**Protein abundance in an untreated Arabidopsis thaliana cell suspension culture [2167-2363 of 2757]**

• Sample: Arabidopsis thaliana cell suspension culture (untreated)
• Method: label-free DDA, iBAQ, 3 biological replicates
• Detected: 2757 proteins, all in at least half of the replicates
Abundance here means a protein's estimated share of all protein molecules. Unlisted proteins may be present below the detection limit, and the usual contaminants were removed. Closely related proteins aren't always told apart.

Gene or accession	Protein name	Amount (ppm)	Seen in
OEP64	Outer envelope protein 64, chloroplastic	16	3/3
NDB2	External alternative NAD(P)H-ubiquinone oxidoreductase B2, mitochondrial	16	3/3
COG7	Conserved oligomeric Golgi complex subunit 7	16	3/3
At2g40730	Protein kinase family protein with ARM repeat domain	16	3/3
GTS1	WD repeat-containing protein GTS1	16	2/3
At5g64460	Phosphoglycerate mutase-like protein 1	16	2/3
SAT5	Serine acetyltransferase 5	16	2/3
PDIL1-3	Protein disulfide isomerase-like 1-3	16	2/3
RPL13AD	Large ribosomal subunit protein uL13w	16	2/3
At1g80720	Mitochondrial glycoprotein family protein	16	2/3
At2g20280	Zinc finger CCCH domain-containing protein 21	16	3/3
ACA8	Calcium-transporting ATPase 8, plasma membrane-type	16	3/3
OPR3	12-oxophytodienoate reductase 3	16	3/3
At5g09300	2-oxoisovalerate dehydrogenase subunit alpha 2, mitochondrial	16	2/3
CBSX1	CBS domain-containing protein CBSX1, chloroplastic	16	2/3
ASE2	Amidophosphoribosyltransferase 2, chloroplastic	16	3/3
At4g13360	3-hydroxyisobutyryl-CoA hydrolase-like protein 3, mitochondrial	16	2/3
At2g18720	Translation elongation factor EF1A/initiation factor IF2gamma family protein	16	2/3
URT1	UTP:RNA uridylyltransferase 1	16	3/3
At5g14240	Thioredoxin superfamily protein	16	2/3
C50	Chaperone protein dnaJ 50	16	2/3
SEC13B	Protein transport protein SEC13 homolog B	16	2/3
BCA4	Beta carbonic anhydrase 4	16	3/3
RPS9M	Small ribosomal subunit protein uS9m	15	2/3
OM64	Outer envelope protein 64, mitochondrial	15	3/3
NIFS1	Cysteine desulfurase, mitochondrial	15	2/3
RFC5	Replication factor C subunit 5	15	3/3
TOPP2/TOPP1/TOPP5	Serine/threonine-protein phosphatase PP1 isozyme 2	15	2/3
PDIL2-2	Protein disulfide-isomerase like 2-2	15	3/3
EBP2	Probable rRNA-processing protein EBP2 homolog	15	2/3
rps7-A	Small ribosomal subunit protein uS7cz/uS7cy	15	2/3
MAP70.1/MAP70.4/MAP70.2	Microtubule-associated protein 70-1	15	2/3
CAMTA5	Calmodulin-binding transcription activator 5	15	3/3
MAD2	Mitotic spindle checkpoint protein MAD2	15	2/3
At3g55430	O-Glycosyl hydrolases family 17 protein	15	3/3
At2g47680	DExH-box ATP-dependent RNA helicase DExH8	15	3/3
PAB5	Polyadenylate-binding protein 5	15	3/3
RABE1C	Ras-related protein RABE1c	15	2/3
TMK4	Receptor-like kinase TMK4	15	2/3
FTSH2	ATP-dependent zinc metalloprotease FTSH 2, chloroplastic	15	3/3
RRP44A	Exosome complex exonuclease RRP44 homolog A	15	3/3
DPE2	4-alpha-glucanotransferase DPE2	15	3/3
SUFE1	SufE-like protein 1, chloroplastic/mitochondrial	15	3/3
At4g33400	Vacuolar import/degradation, Vid27-related protein	15	3/3
PRL1	Protein pleiotropic regulatory locus 1	15	2/3
GB210	Nuclear pore complex protein GP210	15	3/3
AT5G19780.1	tubulin alpha-5	15	2/3
PIRL9	Plant intracellular Ras-group-related LRR protein 9	15	2/3
FER2	Ferritin-2, chloroplastic	15	2/3
At4g15640	unknown protein	15	3/3
DEGP9	Protease Do-like 9	15	2/3
ADT2	Arogenate dehydratase/prephenate dehydratase 2, chloroplastic	15	2/3
NUG2	Nuclear/nucleolar GTPase 2	15	2/3
FUT1	Galactoside 2-alpha-L-fucosyltransferase	15	2/3
AT5G08160	serine/threonine protein kinase 3	15	2/3
AT5G05520.1	Outer membrane OMP85 family protein	15	3/3
AMSH3	AMSH-like ubiquitin thioesterase 3	14	3/3
DEGP7	Protease Do-like 7	14	3/3
ACBP4	Acyl-CoA-binding domain-containing protein 4	14	2/3
At1g73940	unknown protein	14	2/3
AT5G48370	Thioesterase/thiol ester dehydrase-isomerase superfamily protein	14	3/3
AHA11	ATPase 11, plasma membrane-type	14	2/3
OEP80	Outer envelope protein 80, chloroplastic	14	2/3
UVR8	Ultraviolet-B receptor UVR8	14	2/3
APS2	ATP sulfurylase 2	14	2/3
At2g31240	Tetratricopeptide repeat (TPR)-like superfamily protein	14	3/3
MDAR4	Monodehydroascorbate reductase 4, peroxisomal	14	2/3
At4g18460	D-Tyr-tRNA(Tyr) deacylase family protein	14	2/3
AMY3	Alpha-amylase 3, chloroplastic	14	3/3
At1g80930	MIF4G domain-containing protein / MA3 domain-containing protein	14	3/3
MOR1	Protein MOR1	14	3/3
PUX1	Plant UBX domain-containing protein 1	14	2/3
HTD1	Protein HEAT STRESS TOLERANT DWD 1	14	2/3
At1g54220	Dihydrolipoyllysine-residue acetyltransferase component 3 of pyruvate dehydrogenase complex, mitochondrial	14	3/3
GRXS17	Monothiol glutaredoxin-S17	14	2/3
At1g53645	hydroxyproline-rich glycoprotein family protein	14	2/3
NIT3	Nitrilase 3	14	2/3
NOP2C	rRNA (cytosine-C(5))-methyltransferase NOP2C	14	3/3
PEX14	Peroxisomal membrane protein PEX14	14	2/3
At1g55090	Glutamine-dependent NAD(+) synthetase	14	3/3
COG1	Conserved oligomeric Golgi complex subunit 1	14	3/3
DGS1	Protein DGS1, mitochondrial	14	3/3
AT2G39280	Ypt/Rab-GAP domain of gyp1p superfamily protein	14	2/3
BGLU42	Beta-glucosidase 42	14	2/3
MTR4	DExH-box ATP-dependent RNA helicase DExH9	14	3/3
At1g04190	Tetratricopeptide repeat (TPR)-like superfamily protein	14	2/3
At1g05270	TraB family protein	14	2/3
THF1	Protein THYLAKOID FORMATION 1, chloroplastic	13	2/3
HSP70-8	Heat shock 70 kDa protein 8	13	3/3
IMDH1	3-isopropylmalate dehydrogenase 1, chloroplastic	13	2/3
RBM25	RNA-binding motif protein 25	13	3/3
AT1G67630.1	DNA polymerase alpha 2	13	3/3
At4g18030	Probable methyltransferase PMT14	13	3/3
PNM1	Small ribosomal subunit protein mL104 (rPPR9)	13	2/3
AT1G15860	Domain of unknown function (DUF298)	13	2/3
HOS1	E3 ubiquitin-protein ligase HOS1	13	3/3
ABCF1	ABC transporter F family member 1	13	2/3
THIC	Phosphomethylpyrimidine synthase, chloroplastic	13	2/3
AT4G37190	LOCATED IN: cytosol, plasma membrane	13	2/3
ISPF	2-C-methyl-D-erythritol 2,4-cyclodiphosphate synthase, chloroplastic	13	2/3
RPA2B	Replication protein A 32 kDa subunit B	13	2/3
At3g58600	Adaptin ear-binding coat-associated protein 1 NECAP-1	13	2/3
At5g24840	tRNA (guanine-N(7)-)-methyltransferase	13	2/3
FATA2	Oleoyl-acyl carrier protein thioesterase 2, chloroplastic	13	2/3
NUP107	Nuclear pore complex protein NUP107	13	3/3
RAF24	RAF-like serine/threonine-protein kinase 24	13	2/3
RP1/RP2	Pyruvate, phosphate dikinase regulatory protein 1, chloroplastic	13	2/3
AT5G50680	SUMO activating enzyme 1B	13	2/3
BON2	Protein BONZAI 2	13	2/3
AT5G01010	EXPRESSED IN: 23 plant structures	13	2/3
DHS2	Phospho-2-dehydro-3-deoxyheptonate aldolase 2, chloroplastic	13	3/3
FH11	Formin-like protein 11	13	2/3
RPL24C	Probable ribosome biogenesis protein RLP24	13	2/3
GLPK	Glycerol kinase	13	3/3
AT4G39680	SAP domain-containing protein	13	3/3
WDR26	WD repeat-containing protein 26 homolog	13	3/3
At3g32930	unknown protein	13	2/3
AT3G24200.1	FAD/NAD(P)-binding oxidoreductase family protein	13	2/3
At5g20200	nucleoporin-related	13	3/3
AVT1C	Amino acid transporter AVT1C	13	3/3
PVA21	Vesicle-associated protein 2-1	13	2/3
At5g53850	Probable bifunctional methylthioribulose-1-phosphate dehydratase/enolase-phosphatase E1	13	2/3
HDG6	Homeobox-leucine zipper protein HDG6	13	2/3
At4g17560	Large ribosomal subunit protein bL19cz	12	3/3
At1g48950	C3HC zinc finger-like	12	2/3
AT3G16565	alanine-tRNA ligases	12	2/3
ABCB25	ABC transporter B family member 25, mitochondrial	12	2/3
At5g45170	Haloacid dehalogenase-like hydrolase (HAD) superfamily protein	12	3/3
GC6	Golgin candidate 6	12	3/3
SECA1	Protein translocase subunit SECA1, chloroplastic	12	3/3
CCR1	Cinnamoyl-CoA reductase 1	12	3/3
At3g22980	Ribosomal protein S5/Elongation factor G/III/V family protein	12	3/3
ACLA-1/ACLA-2	ATP-citrate synthase alpha chain protein 1	12	2/3
At5g43720	Protein of unknown function (DUF2361)	12	2/3
ACLB-1	ATP-citrate synthase beta chain protein 1	12	3/3
petA	Cytochrome f	12	3/3
At4g13200	Uncharacterized protein At4g13200, chloroplastic	12	2/3
AT3G03340	LUC7 related protein	12	2/3
RH26	DEAD-box ATP-dependent RNA helicase 26	12	2/3
BCA1	Beta carbonic anhydrase 1, chloroplastic	12	2/3
At2g32600	hydroxyproline-rich glycoprotein family protein	12	2/3
At2g35410	RNA-binding (RRM/RBD/RNP motifs) family protein	12	2/3
TGD2	Protein TRIGALACTOSYLDIACYLGLYCEROL 2, chloroplastic	12	2/3
DRP3B	Dynamin-related protein 3B	12	3/3
At1g43690	ubiquitin interaction motif-containing protein	12	3/3
PAP10	Purple acid phosphatase 10	12	2/3
At3g13150	Pentatricopeptide repeat-containing protein At3g13150	12	2/3
TON1A	Protein TONNEAU 1a	12	2/3
CAMTA6	Calmodulin-binding transcription activator 6	12	3/3
AT4G36195	Serine carboxypeptidase S28 family protein	12	3/3
ATJ13	Chaperone protein dnaJ 13	12	2/3
PTI11	PTI1-like tyrosine-protein kinase 1	12	2/3
GWD1	Alpha-glucan water dikinase 1, chloroplastic	12	3/3
AT4G00930.1	COP1-interacting protein 4.1	12	3/3
At5g06060	Tropinone reductase homolog At5g06060	12	2/3
petB	Cytochrome b6	12	2/3
NRP2	NAP1-related protein 2	12	2/3
NRPB2	DNA-directed RNA polymerase II subunit 2	12	3/3
PEX19-1	Peroxisome biogenesis protein 19-1	12	2/3
NAD-ME1	NAD-dependent malic enzyme 1, mitochondrial	12	2/3
STY8/STY17/STY46	Serine/threonine-protein kinase STY8	12	2/3
FTSH3	ATP-dependent zinc metalloprotease FTSH 3, mitochondrial	12	2/3
At1g72480	Lung seven transmembrane receptor family protein	12	2/3
At2g40600	appr-1-p processing enzyme family protein	12	2/3
LAP3	Leucine aminopeptidase 3, chloroplastic	12	3/3
AT3G59650	mitochondrial ribosomal protein L51/S25/CI-B8 family protein	12	2/3
KIN14B	Kinesin-like protein KIN-14B	12	2/3
At5g65750	2-oxoglutarate dehydrogenase, E1 component	12	3/3
CPSF73-I	Cleavage and polyadenylation specificity factor subunit 3-I	12	3/3
PSBS	Photosystem II 22 kDa protein, chloroplastic	12	3/3
AT1G48860.1	RNA 3-terminal phosphate cyclase/enolpyruvate transferase, alpha/beta	12	3/3
HCF136	Photosystem II stability/assembly factor HCF136, chloroplastic	12	3/3
CCR4-1	Carbon catabolite repressor protein 4 homolog 1	11	2/3
At5g09450	Pentatricopeptide repeat-containing protein At5g09450, mitochondrial	11	2/3
AT1G14710	hydroxyproline-rich glycoprotein family protein	11	3/3
At2g34970	Trimeric LpxA-like enzyme	11	2/3
AGD14	Probable ADP-ribosylation factor GTPase-activating protein AGD14	11	2/3
GC5	Golgin candidate 5	11	3/3
ETFQO	Electron transfer flavoprotein-ubiquinone oxidoreductase, mitochondrial	11	3/3
FLU	Protein FLUORESCENT IN BLUE LIGHT, chloroplastic	11	2/3
AT1G49670.1	ARP protein (REF)	11	2/3
MCU2	Calcium uniporter protein 2, mitochondrial	11	2/3
At3g03100	Probable NADH dehydrogenase [ubiquinone] 1 alpha subcomplex subunit 12	11	2/3
POLD2	DNA polymerase delta small subunit	11	2/3
QUA3	Probable pectin methyltransferase QUA3	11	2/3
At5g41770	crooked neck protein, putative / cell cycle protein, putative	11	2/3
TIG	Trigger factor-like protein TIG, Chloroplastic	11	3/3
At2g28450	Zinc finger CCCH domain-containing protein 24	11	3/3
AT2G24420	DNA repair ATPase-related	11	2/3
AT2G25910	3-5 exonuclease domain-containing protein / K homology domain-containing protein / KH domain-containing protein	11	2/3
RH30	DEAD-box ATP-dependent RNA helicase 30	11	2/3
At2g41950	unknown protein	11	3/3
At3g46220	E3 UFM1-protein ligase 1 homolog	11	2/3
At2g37230	Large ribosomal subunit protein mL102 (rPPR5)	11	2/3
At2g46900	AT2G46900 protein	11	2/3
AT5G55610	unknown protein	11	3/3
At1g36730/At1g77840	Probable eukaryotic translation initiation factor 5-1	11	2/3